# Sus scrofa TMEM181, Transmembrane protein 181 [A0A5G2QCE6]

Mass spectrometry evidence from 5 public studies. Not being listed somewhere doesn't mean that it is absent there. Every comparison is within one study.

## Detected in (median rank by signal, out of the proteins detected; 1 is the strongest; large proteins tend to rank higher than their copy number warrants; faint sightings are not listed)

- anterior pituitary cells; no. 2700 of 6400 (1 study)
- liver; no. 2700 of 5600 (1 study)
- jejunum; no. 2300 of 3500 (1 study)
- pancreas; no. 3600 of 6900 (1 study)
- pancreatic ductal organoids; no. 4700 of 8300 (1 study)